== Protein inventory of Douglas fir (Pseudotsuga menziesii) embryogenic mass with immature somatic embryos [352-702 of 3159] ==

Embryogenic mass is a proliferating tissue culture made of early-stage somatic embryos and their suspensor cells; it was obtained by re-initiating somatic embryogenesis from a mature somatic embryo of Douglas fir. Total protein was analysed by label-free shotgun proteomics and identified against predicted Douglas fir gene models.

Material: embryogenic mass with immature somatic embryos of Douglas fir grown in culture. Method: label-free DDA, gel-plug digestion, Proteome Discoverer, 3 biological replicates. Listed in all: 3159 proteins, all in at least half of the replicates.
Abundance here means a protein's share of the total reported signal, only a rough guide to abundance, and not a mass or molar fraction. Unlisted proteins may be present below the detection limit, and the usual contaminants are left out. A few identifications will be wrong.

PSME_00004528-RA (cytochrome c1-2, heme protein, mitochondrial): 0.063%; PSME_00031528-RA (major allergen Pru ar 1): 0.063%; PSME_00026301-RA (leucine-rich repeat extensin-like protein 4): 0.063%; PSME_00028857-RA (Soluble inorganic pyrophosphatase): 0.063%; PSME_00055596-RA (glycine-rich RNA-binding protein 7-like): 0.063%; PSME_00015081-RA (actin-7-like): 0.062%; PSME_00016793-RA (T-complex protein 1 subunit alpha): 0.062%; PSME_00002559-RA (heat shock protein 83): 0.062%; PSME_00025843-RA (syntaxin-22-like): 0.062%; PSME_00009106-RA (dynamin-related protein 3A): 0.062%; PSME_00024428-RA (E3 ubiquitin-protein ligase UPL2): 0.061%; PSME_00022285-RA: 0.061%; PSME_00009333-RA (UBP1-associated protein 2B-like): 0.061%; PSME_00056457-RA: 0.061%; PSME_00020277-RA (ATP synthase subunit O, mitochondrial-like): 0.061%; PSME_00037095-RA (mitochondrial outer membrane protein porin 5): 0.061%; PSME_00032099-RA (catalase isozyme 1-like): 0.061%; PSME_00005876-RA (protein transport protein SEC31 homolog B): 0.061%; PSME_00000620-RA (probable aldehyde dehydrogenase): 0.061%; PSME_00016110-RA (ruBisCO large subunit-binding protein subunit alpha): 0.061%; PSME_00031168-RA (T-complex protein 1 subunit epsilon-like): 0.06%; PSME_00000209-RA (ATP-citrate synthase beta chain protein 2): 0.06%; PSME_00000350-RA (beta-fructofuranosidase 1-like): 0.06%; PSME_00002092-RA (heat shock protein 83-like): 0.059%; PSME_00022612-RA (dolichyl-diphosphooligosaccharide--protein glycosyltransferase subunit 1A): 0.059%; PSME_00016707-RA (ubiquitin-activating enzyme E1 2): 0.059%; PSME_00013059-RA (Aminopeptidase N): 0.059%; PSME_00009882-RA (glucose-6-phosphate 1-dehydrogenase, cytoplasmic isoform): 0.059%.
PSME_00015044-RA (universal stress protein A-like protein): 0.059%; PSME_00004737-RA (prohibitin-1, mitochondrial): 0.059%; PSME_00001068-RA (fumarylacetoacetase-like): 0.059%; PSME_00009653-RA (acetyl-CoA carboxylase 1-like): 0.059%; PSME_00005334-RA (actin): 0.059%; PSME_00018232-RA (proteasome subunit alpha type-7): 0.059%; PSME_00007725-RA (cell division cycle protein 48 homolog): 0.059%; PSME_00000923-RA (biotin carboxylase 1, chloroplastic): 0.058%; PSME_00018627-RA (lactoylglutathione lyase isoform X1): 0.058%; PSME_00022495-RA (heterogeneous nuclear ribonucleoprotein 1-like isoform X1): 0.058%; PSME_00009413-RA (ran-binding protein 1 homolog b): 0.058%; PSME_00010101-RA (obg-like ATPase 1-like): 0.058%; PSME_00049835-RA (uninformative): 0.057%; PSME_00038262-RA (peroxidase 12-like): 0.057%; PSME_00006679-RA (alcohol dehydrogenase class-3-like): 0.057%; PSME_00025168-RA (upstream activation factor subunit UAF30-like): 0.057%; PSME_00052028-RA (phospholipase D alpha 1): 0.057%; PSME_00011076-RA (proteasome subunit alpha type-6): 0.057%; PSME_00020216-RA (ATPase 1, plasma membrane-type): 0.057%; PSME_00035171-RA (probable UMP/CMP kinase 3 isoform X1): 0.056%; PSME_00001540-RA (adenylosuccinate synthetase, chloroplastic-like): 0.056%; PSME_00023288-RA (serine carboxypeptidase-like 45): 0.056%; PSME_00028587-RA (GDP-mannose-3',5'-epimerase): 0.056%; PSME_00046745-RA (malate dehydrogenase, mitochondrial-like): 0.056%; PSME_00054694-RA (probable inactive receptor kinase At1g48480): 0.055%; PSME_00034257-RA (UDP-glycosyltransferase 86A1-like): 0.055%; PSME_00013613-RA (GTP-binding nuclear protein Ran1B isoform X1): 0.055%; PSME_00000862-RA (glutathione S-transferase L3-like isoform X1): 0.055%.
PSME_00025250-RA (lysM and putative peptidoglycan-binding domain-containing protein 2-like isoform X2): 0.055%; PSME_00047574-RA (40S ribosomal protein S21-2): 0.054%; PSME_00029904-RA (bifunctional aspartate aminotransferase and glutamate/aspartate-prephenate aminotransferase-like): 0.054%; PSME_00027089-RA (dihydrolipoyllysine-residue succinyltransferase component of 2-oxoglutarate dehydrogenase complex 2, mitochondrial-like): 0.054%; PSME_00046573-RA (probable pectinesterase 53): 0.054%; PSME_00019291-RA (3-isopropylmalate dehydratase, small subunit): 0.054%; PSME_00014005-RA (RNA-binding family protein): 0.054%; PSME_00002450-RA (heterogeneous nuclear ribonucleoprotein 1): 0.053%; PSME_00007302-RA (In2-1 protein): 0.053%; PSME_00001090-RA (clathrin heavy chain 1-like): 0.053%; PSME_00015352-RA (proteasome subunit alpha): 0.053%; PSME_00001496-RA (cyclase-associated protein 1): 0.053%; PSME_00004599-RA (alanine--glyoxylate aminotransferase 2 homolog 1, mitochondrial): 0.053%; PSME_00036022-RA (ras-related protein RABA2a): 0.053%; PSME_00015054-RA (ATP-dependent zinc metalloprotease FTSH, chloroplastic): 0.052%; PSME_00027247-RA (nuclear autoantigenic sperm protein): 0.052%; PSME_00036306-RA (basic 7S globulin 2 precursor small subunit, putative): 0.052%; PSME_00032958-RA (nucleosome assembly protein 1): 0.052%; PSME_00031570-RA (MLP-like protein 423): 0.052%; PSME_00028086-RA (RNA-binding protein 39): 0.052%; PSME_00015272-RA (DNA-binding family protein): 0.052%; PSME_00037338-RA (BAHD family acyltransferase, clade V): 0.052%; PSME_00027717-RA (eukaryotic translation initiation factor 3 subunit H): 0.052%; PSME_00033571-RA (glutamate--glyoxylate aminotransferase 1): 0.052%; PSME_00025892-RA (far upstream element-binding protein 1-like): 0.052%; PSME_00020981-RA (fumarate hydratase 1, mitochondrial): 0.052%; PSME_00033267-RA (probable methionine--tRNA ligase isoform X4): 0.051%; PSME_00018930-RA (mitochondrial Rho GTPase 1-like isoform X1): 0.051%.
PSME_00030956-RA (cytosolic isocitrate dehydrogenase): 0.051%; PSME_00020927-RA (glycine-rich RNA-binding protein RZ1A-like): 0.051%; PSME_00008159-RA (dolichyl-diphosphooligosaccharide--protein glycosyltransferase subunit 2, partial): 0.051%; PSME_00005604-RA (asparagine synthetase): 0.051%; PSME_00043019-RA (probable glycerol-3-phosphate dehydrogenase): 0.051%; PSME_00028525-RA (bifunctional protein FolD 4, chloroplastic isoform X1): 0.051%; PSME_00005372-RA (40S ribosomal protein S3a-like): 0.051%; PSME_00019172-RA (COBW domain-containing protein 1-like): 0.05%; PSME_00006291-RA (adenylate kinase 4): 0.05%; PSME_00002442-RA (dolichyl-diphosphooligosaccharide--protein glycosyltransferase 48 kDa subunit): 0.05%; PSME_00025702-RA (acetyl-CoA acetyltransferase, cytosolic 1): 0.05%; PSME_00017374-RA (glucan endo-1,3-beta-glucosidase-like): 0.05%; PSME_00020557-RA (sucrase-related family protein): 0.05%; PSME_00016811-RA (pyruvate dehydrogenase E1 component subunit alpha, mitochondrial-like): 0.05%; PSME_00019859-RA (alpha-galactosidase): 0.05%; PSME_00000960-RA (expansin-A1): 0.049%; PSME_00023262-RA (V-type proton ATPase subunit E): 0.049%; PSME_00010571-RA (tubulin alpha chain): 0.049%; PSME_00037505-RA (translocon-associated protein subunit alpha-like): 0.049%; PSME_00004438-RA (aminopeptidase M1): 0.049%; PSME_00032881-RA (lysosomal beta glucosidase-like): 0.049%; PSME_00003916-RA (26S protease regulatory subunit 8 homolog A): 0.048%; PSME_00035461-RA (probable ATP synthase 24 kDa subunit, mitochondrial): 0.048%; PSME_00031011-RA (ribulose bisphosphate carboxylase small chain, chloroplastic-like): 0.048%; PSME_00021059-RA (glucose-6-phosphate isomerase 1, chloroplastic): 0.048%; PSME_00010814-RA (DEAD-box ATP-dependent RNA helicase 20): 0.048%; PSME_00056689-RA (eukaryotic translation initiation factor 3 subunit G): 0.048%; PSME_00042388-RA (mitochondrial uncoupling protein 1-like): 0.048%.
PSME_00025101-RA (S-adenosylmethionine synthase 1): 0.048%; PSME_00015659-RA (dihydrolipoyl dehydrogenase 2, chloroplastic): 0.048%; PSME_00047747-RA (serine hydroxymethyltransferase 4): 0.048%; PSME_00005680-RA (ADP,ATP carrier protein 3, mitochondrial): 0.047%; PSME_00007301-RA (60S ribosomal protein L35a-3-like): 0.047%; PSME_00016794-RA (T-complex protein 1 subunit alpha): 0.047%; PSME_00037641-RA (expansin-A4): 0.047%; PSME_00037123-RA (dihydrolipoyllysine-residue acetyltransferase component 5 of pyruvate dehydrogenase complex, chloroplastic): 0.047%; PSME_00019769-RA (26S protease regulatory subunit 6A homolog A): 0.047%; PSME_00018249-RA (glycine dehydrogenase (decarboxylating), mitochondrial): 0.047%; PSME_00014265-RA (dnaJ protein ERDJ3B-like isoform X2): 0.047%; PSME_00035611-RA (phosphoglucomutase, putative): 0.047%; PSME_00003471-RA (26S proteasome non-ATPase regulatory subunit 1 homolog A): 0.046%; PSME_00002998-RA (protein DA1-related 1): 0.046%; PSME_00005638-RA (aspartic proteinase nepenthesin-1-like): 0.046%; PSME_00012922-RA (probable NAD(P)H dehydrogenase (quinone) FQR1-like 1): 0.046%; PSME_00014828-RA (isocitrate dehydrogenase): 0.046%; PSME_00011993-RA (aspartate--tRNA ligase, cytoplasmic): 0.046%; PSME_00024193-RA (coatomer subunit alpha-1): 0.046%; PSME_00030002-RA (phospho-2-dehydro-3-deoxyheptonate aldolase 2, chloroplastic): 0.046%; PSME_00008062-RA (actin-depolymerizing factor 7-like): 0.046%; PSME_00015940-RA (glutathione S-transferase L3-like): 0.046%; PSME_00049291-RA (profilin-1): 0.046%; PSME_00002374-RA (heat shock 70 kDa protein 17): 0.045%; PSME_00033280-RA (importin alpha, putative): 0.045%; PSME_00006154-RA (probable Xaa-Pro aminopeptidase P isoform X2): 0.045%; PSME_00009233-RA (superoxide dismutase): 0.045%; PSME_00017712-RA (peroxisomal fatty acid beta-oxidation multifunctional protein AIM1): 0.045%.
PSME_00007040-RA (aspartic proteinase nepenthesin-2): 0.045%; PSME_00024602-RA (patellin-3): 0.045%; PSME_00014829-RA (isocitrate dehydrogenase): 0.045%; PSME_00008230-RA (multiple organellar RNA editing factor 8, chloroplastic/mitochondrial-like): 0.044%; PSME_00041840-RA (serine hydroxymethyltransferase 4): 0.044%; PSME_00037696-RA (Dihydrolipoamide acetyltransferase component of pyruvate dehydrogenase isoform 3): 0.044%; PSME_00015245-RA (pentatricopeptide repeat-containing protein At4g32450, mitochondrial-like): 0.044%; PSME_00007238-RA (embryonic protein DC-8-like): 0.044%; PSME_00004353-RA (ATP-dependent 6-phosphofructokinase 5, chloroplastic-like isoform X1): 0.044%; PSME_00012821-RA (Uncharacterized protein isoform 3): 0.044%; PSME_00047859-RA (plastocyanin-like domain protein): 0.044%; PSME_00030912-RA (eukaryotic translation initiation factor 3 subunit F): 0.044%; PSME_00035895-RA (isocitrate dehydrogenase): 0.044%; PSME_00047236-RA (probable phosphoglucomutase-2 isoform X3): 0.044%; PSME_00038002-RA (UF642 l-GalL-responsive protein 1): 0.044%; PSME_00017410-RA (phosphoenolpyruvate carboxykinase): 0.044%; PSME_00011759-RA (histone H3.3-like): 0.044%; PSME_00056021-RA (eukaryotic translation elongation factor, putative): 0.043%; PSME_00040767-RA (60S ribosomal protein L7-2): 0.043%; PSME_00011032-RA (gamma aminobutyrate transaminase 3, chloroplastic): 0.043%; PSME_00036308-RA (basic 7S globulin 2 precursor small subunit, putative): 0.043%; PSME_00004838-RA (vacuolar ATP synthase subunit C, putative): 0.043%; PSME_00029779-RA (vacuolar-sorting receptor 3): 0.043%; PSME_00021849-RA (glycine-rich protein DOT1): 0.043%; PSME_00005856-RA (60S ribosomal protein L8): 0.043%; PSME_00034293-RA (plastidial pyruvate kinase 2-like): 0.043%; PSME_00010289-RA (succinate dehydrogenase): 0.043%; PSME_00005866-RA (citrate synthase, glyoxysomal): 0.043%.
PSME_00000764-RA (carbamoyl-phosphate synthase large chain, chloroplastic-like): 0.043%; PSME_00009546-RA (probable 1-deoxy-D-xylulose-5-phosphate synthase 2, chloroplastic): 0.043%; PSME_00027950-RA (uridine 5'-monophosphate synthase): 0.043%; PSME_00013997-RA (L-ascorbate oxidase homolog): 0.042%; PSME_00029161-RA (DNA repair protein recA homolog 3, mitochondrial isoform X1): 0.042%; PSME_00005636-RA (pyrophosphate--fructose 6-phosphate 1-phosphotransferase subunit beta): 0.042%; PSME_00033349-RA (ribosomal protein L7Ae/L30e/S12e/Gadd45 family protein): 0.042%; PSME_00017907-RA (lysM domain-containing GPI-anchored protein 1 isoform X1): 0.042%; PSME_00004141-RA (arginine--tRNA ligase, cytoplasmic): 0.042%; PSME_00047616-RA (glutaredoxin): 0.042%; PSME_00055015-RA (6-phosphogluconate dehydrogenase, decarboxylating 1, chloroplastic-like isoform X3): 0.042%; PSME_00001167-RA (LOW QUALITY PROTEIN: 3-isopropylmalate dehydratase large subunit-like): 0.042%; PSME_00026799-RA (nucleolin): 0.042%; PSME_00038261-RA (peroxidase 12): 0.042%; PSME_00001649-RA (vesicle-fusing ATPase-like isoform X1): 0.042%; PSME_00022064-RA (cyprosin): 0.042%; PSME_00007653-RA (40S ribosomal protein S19-3): 0.042%; PSME_00002971-RA (lysine--tRNA ligase-like isoform X1): 0.042%; PSME_00027175-RA (hydroxymethylglutaryl-CoA synthase-like isoform X2): 0.041%; PSME_00000183-RA (eukaryotic translation initiation factor 2 subunit 3-like): 0.041%; PSME_00037484-RA (KH domain-containing protein At4g18375-like): 0.041%; PSME_00002552-RA (universal stress protein A-like protein): 0.041%; PSME_00031028-RA (UDP-glucuronic acid decarboxylase 2-like): 0.041%; PSME_00001492-RA (la protein 1): 0.041%; PSME_00022126-RA (extradiol ring-cleavage dioxygenase-like): 0.041%; PSME_00009850-RA (transmembrane protein 214): 0.041%; PSME_00016282-RA (FAM10 family protein At4g22670): 0.041%; PSME_00044960-RA (4-hydroxyphenylpyruvate dioxygenase): 0.04%.
PSME_00013355-RA (threonine--tRNA ligase, mitochondrial): 0.04%; PSME_00031568-RA (quinone oxidoreductase PIG3): 0.04%; PSME_00006584-RA (dihydropyrimidine dehydrogenase): 0.04%; PSME_00046711-RA (glyoxylate/succinic semialdehyde reductase 1): 0.04%; PSME_00026338-RA (Uncharacterized protein TCM_006340): 0.04%; PSME_00048866-RA (aminoacylase-1 isoform X2): 0.04%; PSME_00028543-RA (UPF0160 protein C694.04c): 0.04%; PSME_00001895-RA (protein notum homolog isoform X1): 0.04%; PSME_00024109-RA (ADP,ATP carrier protein 1, mitochondrial-like): 0.04%; PSME_00037112-RA (fructose-bisphosphate aldolase class-II protein): 0.04%; PSME_00044710-RA (protein TRI1-like): 0.04%; PSME_00036544-RA (Lipid transfer protein): 0.04%; PSME_00014881-RA (plasma membrane-associated cation-binding protein 1): 0.04%; PSME_00031180-RA (ABC transporter E family member 2): 0.04%; PSME_00013966-RA (Aspartic proteinase Asp1 precursor, putative): 0.04%; PSME_00002158-RA (DNA replication licensing factor MCM4): 0.04%; PSME_00048624-RA (transmembrane emp24 domain-containing protein p24beta3): 0.04%; PSME_00001168-RA (3-isopropylmalate dehydratase large subunit): 0.039%; PSME_00042423-RA (60S ribosomal protein L10): 0.039%; PSME_00036731-RA (purple acid phosphatase 4-like): 0.039%; PSME_00003130-RA (stem-specific protein TSJT1-like): 0.039%; PSME_00007892-RA (3-hydroxyisobutyryl-CoA hydrolase-like protein 3, mitochondrial): 0.039%; PSME_00006535-RA: 0.039%; PSME_00050287-RA (pyruvate dehydrogenase E1 component subunit alpha-3, chloroplastic): 0.039%; PSME_00022740-RA (ABC transporter E family member 2 isoform X1): 0.039%; PSME_00013746-RA (Vesicle-associated membrane protein 726 isoform 2): 0.039%; PSME_00030692-RA (basic leucine zipper and W2 domain-containing protein 2-like): 0.039%; PSME_00017519-RA (importin-5): 0.039%.
PSME_00031044-RA (dnaJ protein homolog 2-like): 0.039%; PSME_00008135-RA (elongation factor Tu, mitochondrial-like isoform X1): 0.039%; PSME_00012000-RA (dihydroflavonol-4-reductase): 0.039%; PSME_00005953-RA (serine hydroxymethyltransferase, mitochondrial): 0.039%; PSME_00051470-RA (hydroxyphenylpyruvate reductase-like, partial): 0.039%; PSME_00012389-RA (phosphomannomutase-like isoform X2): 0.039%; PSME_00016881-RA (40S ribosomal protein S3a-like): 0.039%; PSME_00006155-RA (probable Xaa-Pro aminopeptidase P): 0.039%; PSME_00037795-RA (membrane steroid-binding protein 2-like): 0.038%; PSME_00041420-RA (heterogeneous nuclear ribonucleoprotein A2 homolog 1): 0.038%; PSME_00032798-RA (small nuclear ribonucleoprotein Sm D3-like): 0.038%; PSME_00002215-RA (clathrin light chain 2): 0.038%; PSME_00002432-RA (ATPase family AAA domain-containing protein 3-like): 0.038%; PSME_00037865-RA (endo-1,3): 0.038%; PSME_00002107-RA (DNA replication licensing factor MCM3): 0.038%; PSME_00040688-RA (serine/arginine-rich splicing factor RSZ22A-like isoform X1): 0.038%; PSME_00013615-RA (Endoplasmic reticulum vesicle transporter protein isoform 1): 0.038%; PSME_00044321-RA (isoflavone reductase-like protein): 0.038%; PSME_00017647-RA (cysteine synthase, chloroplastic/chromoplastic-like isoform X1): 0.038%; PSME_00016527-RA (villin-3): 0.038%; PSME_00047906-RA (ferredoxin--NADP reductase, putative): 0.038%; PSME_00007485-RA (actin): 0.038%; PSME_00040861-RA (superoxide dismutase): 0.038%; PSME_00001438-RA (proteasome subunit beta type-2-B): 0.038%; PSME_00019699-RA (probable xyloglucan endotransglucosylase/hydrolase protein B): 0.038%; PSME_00039787-RA (not_annotated): 0.038%; PSME_00050168-RA (deoxyuridine 5'-triphosphate nucleotidohydrolase): 0.037%; PSME_00021242-RA (pyruvate dehydrogenase E1 component subunit beta): 0.037%.
PSME_00006402-RA (putative G3BP-like protein isoform X1): 0.037%; PSME_00025506-RA (60S ribosomal protein L8, putative): 0.037%; PSME_00007835-RA (thioredoxin H-type-like): 0.037%; PSME_00017046-RA (heat shock 70 kDa protein, mitochondrial): 0.037%; PSME_00026039-RA (ATP-citrate synthase alpha chain protein 2): 0.037%; PSME_00006320-RA (glutathione reductase, cytosolic): 0.037%; PSME_00013463-RA (28 kDa ribonucleoprotein, chloroplastic-like): 0.037%; PSME_00038361-RA (methyl-CpG-binding domain-containing protein 11-like): 0.037%; PSME_00013075-RA (thioredoxin reductase NTRB-like): 0.037%; PSME_00015562-RA (nucleoside diphosphate kinase 3-like): 0.037%; PSME_00023357-RA (2-hydroxyacyl-CoA lyase): 0.037%; PSME_00038375-RA (receptor-like protein kinase THESEUS 1): 0.037%; PSME_00041149-RA (pyrophosphate-energized vacuolar membrane proton pump-like): 0.037%; PSME_00018457-RA (T-complex protein 1 subunit beta-like): 0.037%; PSME_00018921-RA (2-oxoglutarate dehydrogenase, mitochondrial): 0.036%; PSME_00021883-RA (probable aldo-keto reductase 4): 0.036%; PSME_00017761-RA (40S ribosomal protein S23): 0.036%; PSME_00008973-RA: 0.036%; PSME_00001162-RA (sucrose synthase 2): 0.036%; PSME_00034768-RA (alanine--tRNA ligase): 0.036%; PSME_00037551-RA (citrin precursor): 0.036%; PSME_00047537-RA (glucan endo-1,3-beta-glucosidase): 0.036%; PSME_00020687-RA (Periplasmic beta-glucosidase): 0.036%; PSME_00022293-RA: 0.036%; PSME_00024969-RA (FRIGIDA-like protein 3): 0.036%; PSME_00017692-RA (vacuolar-sorting receptor 6): 0.036%; PSME_00033311-RA (eukaryotic translation initiation factor 3 subunit K): 0.036%; PSME_00005438-RA (60S ribosomal protein L17-2): 0.036%.
PSME_00041230-RA (beta-xylosidase/alpha-L-arabinofuranosidase 2): 0.036%; PSME_00050779-RA (protein SUPPRESSOR OF GENE SILENCING 3-like): 0.036%; PSME_00040148-RA (pyridoxal biosynthesis protein PDX1.3): 0.036%; PSME_00005541-RA (14-3-3-like protein D): 0.036%; PSME_00008343-RA (heterogeneous nuclear ribonucleoprotein F-like): 0.035%; PSME_00008134-RA (not_annotated): 0.035%; PSME_00042136-RA (proteasome subunit beta type-4-like): 0.035%; PSME_00048801-RA (probable bifunctional methylthioribulose-1-phosphate dehydratase/enolase-phosphatase E1 1 isoform X2): 0.035%; PSME_00016171-RA (probable RNA-binding protein 46): 0.035%; PSME_00019246-RA (monodehydroascorbate reductase, chloroplastic isoform X1): 0.035%; PSME_00012153-RA (peroxisomal acyl-coenzyme A oxidase 1): 0.035%; PSME_00044176-RA (putative UDP-rhamnose:rhamnosyltransferase 1): 0.035%; PSME_00018920-RA (2-oxoglutarate dehydrogenase, mitochondrial-like): 0.035%; PSME_00028000-RA (thioredoxin H-type-like): 0.035%; PSME_00027179-RA (heterogeneous nuclear ribonucleoprotein A1, A2/B1 homolog): 0.035%; PSME_00015665-RA (IAA-amino acid hydrolase ILR1-like 5 isoform X1): 0.035%; PSME_00040896-RA (NADH dehydrogenase): 0.035%; PSME_00050444-RA (small ubiquitin-related modifier 1): 0.035%; PSME_00011536-RA (26S proteasome non-ATPase regulatory subunit 7 homolog A): 0.035%; PSME_00040305-RA (UBP1-associated protein 2A-like): 0.035%; PSME_00002625-RA (acyl-CoA-binding domain-containing protein 1-like): 0.035%; PSME_00004877-RA (GDSL esterase/lipase 2-like): 0.035%; PSME_00001215-RA (casein kinase II subunit alpha-like isoform X2): 0.035%; PSME_00053443-RA (2-Cys peroxiredoxin BAS1, chloroplastic): 0.034%; PSME_00021596-RA (U1 small nuclear ribonucleoprotein A-like isoform X1): 0.034%; PSME_00007668-RA (S-formylglutathione hydrolase): 0.034%; PSME_00021429-RA (dihydroxy-acid dehydratase, chloroplastic): 0.034%; PSME_00008213-RA (histone H2A.1): 0.034%.
PSME_00048971-RA (peroxidase 5-like): 0.034%; PSME_00002291-RA (60S ribosomal protein L27a-3): 0.034%; PSME_00033145-RA (40S ribosomal protein S15 isoform X2): 0.034%; PSME_00011337-RA (stomatin-like protein 2, mitochondrial): 0.034%; PSME_00005196-RA (catalase isozyme 1-like): 0.034%; PSME_00043539-RA (plastid-lipid-associated protein, chloroplastic-like): 0.034%; PSME_00013626-RA (Coatomer subunit delta): 0.034%; PSME_00001016-RA (protein argonaute 10): 0.034%; PSME_00024734-RA (UDP-arabinopyranose mutase 1): 0.034%; PSME_00037724-RA (malate dehydrogenase, chloroplastic): 0.034%; PSME_00003705-RA (flowering time control protein FCA isoform X2): 0.034%; PSME_00020105-RA (dynamin-related protein 5A): 0.034%; PSME_00011674-RA (haloacid dehalogenase-like hydrolase): 0.034%; PSME_00035988-RA (nucleolin): 0.034%; PSME_00021754-RA (putative methyltransferase DDB_G0268948): 0.034%; PSME_00008600-RA (glucosidase 2 subunit beta isoform X1): 0.034%; PSME_00055987-RA (putative GDP-L-fucose synthase 2): 0.034%; PSME_00023931-RA: 0.034%; PSME_00040367-RA (U2 small nuclear ribonucleoprotein A' isoform X2): 0.033%; PSME_00005491-RA (ubiquitin carboxyl-terminal hydrolase 6): 0.033%; PSME_00020701-RA (60S ribosomal protein L14-1): 0.033%; PSME_00056062-RA (probable rhamnose biosynthetic enzyme 1): 0.033%; PSME_00011419-RA (14-3-3-like protein GF14 iota): 0.033%; PSME_00014493-RA (annexin D1-like): 0.033%; PSME_00005366-RA (gamma carbonic anhydrase 1, mitochondrial): 0.033%; PSME_00005297-RA (probable inactive purple acid phosphatase 2): 0.033%; PSME_00021951-RA (40S ribosomal protein S13): 0.033%; PSME_00006933-RA (polyadenylate-binding protein RBP47 isoform X2): 0.033%.
PSME_00001498-RA (glucan endo-1,3-beta-glucosidase 7): 0.033%; PSME_00010469-RA (nuclear transport factor 2): 0.033%; PSME_00045996-RA (Ketose-bisphosphate aldolase class-II family protein isoform 1): 0.033%; PSME_00040287-RA (26S proteasome non-ATPase regulatory subunit 1 homolog A-like): 0.033%; PSME_00003134-RA (WD-40 repeat-containing protein MSI4-like): 0.033%; PSME_00041897-RA (Bifunctional aspartokinase/homoserine dehydrogenase): 0.033%; PSME_00007502-RA (mannose-1-phosphate guanyltransferase alpha isoform X1): 0.033%; PSME_00009208-RA (serine--tRNA ligase isoform X2): 0.032%; PSME_00001164-RA (sucrose synthase 2): 0.032%; PSME_00057090-RA (fasciclin-like arabinogalactan protein 8): 0.032%; PSME_00027822-RA (ranBP2-type zinc finger protein At1g67325-like): 0.032%; PSME_00002246-RA (reticuline oxidase): 0.032%; PSME_00028908-RA (heat shock 22 kDa protein, mitochondrial isoform X1): 0.032%; PSME_00036403-RA (long chain acyl-CoA synthetase 9, chloroplastic-like): 0.032%; PSME_00016010-RA (phosphoserine aminotransferase 1, chloroplastic-like): 0.032%.